Gallus gallus Spectrin beta chain (SPTBN1)

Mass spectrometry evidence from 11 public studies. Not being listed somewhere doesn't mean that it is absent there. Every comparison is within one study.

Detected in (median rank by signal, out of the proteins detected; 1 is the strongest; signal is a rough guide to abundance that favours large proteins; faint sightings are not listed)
bursa of Fabricius (Gallus gallus with Reticuloendotheliosis virus) | no. 8 of 5600 (1 study)
brain | no. 180 of 6300 (1 study)
skeletal muscle | no. 140 of 1000 (1 study)
embryonic fibroblasts | no. 260 of 2300 (1 study)
DT40 cells | no. 400 of 5100 (2 studies, 290 to 510)
liver | no. 410 of 3300 (2 studies, 340 to 470)
chondrogenic micromass culture | no. 670 of 5900 (1 study)
midbrain | no. 800 of 5800 (1 study)
breast muscle | no. 620 of 1300 (1 study)

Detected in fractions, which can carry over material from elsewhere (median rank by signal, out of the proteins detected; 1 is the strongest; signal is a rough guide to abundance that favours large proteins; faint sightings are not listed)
pectoralis major muscle, sarcoplasmic reticulum | no. 230 of 1700 (1 study)

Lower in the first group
day 15 vs day 1 of chondrogenic culture — chondrogenic micromass cultures from chicken embryonic limb bud chondroprogenitor cells — 1.7× (n=3)